Title: SLC9A3R2 – SLC9A3 regulator 2, Macaca fascicularis

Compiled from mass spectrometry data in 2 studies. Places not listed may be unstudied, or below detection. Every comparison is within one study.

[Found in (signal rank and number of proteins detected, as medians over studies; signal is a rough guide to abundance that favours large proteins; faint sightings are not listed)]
  spinal cord: no. 2000 of 5200 (1 study)
  cerebral cortex: no. 2000 of 5300 (1 study)
  liver: no. 2400 of 4300 (1 study)